== Akkermansia muciniphila Amuc_0585, threonine ammonia-lyase [B2UPE5] ==

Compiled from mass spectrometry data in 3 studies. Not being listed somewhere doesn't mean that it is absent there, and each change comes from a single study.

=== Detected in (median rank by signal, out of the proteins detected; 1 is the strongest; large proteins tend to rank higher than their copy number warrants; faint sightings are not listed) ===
cultured cells — rank 450 of 1100 (2 studies, 440 to 450)

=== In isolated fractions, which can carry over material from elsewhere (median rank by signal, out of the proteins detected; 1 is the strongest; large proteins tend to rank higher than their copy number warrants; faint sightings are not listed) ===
cultured cells, extracellular vesicles — rank 110 of 1200 (1 study)

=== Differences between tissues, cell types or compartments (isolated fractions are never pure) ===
extracellular vesicles vs EV-free supernatant, in secreted fractions of Akkermansia muciniphila culture medium: 4.1-fold higher (n=3)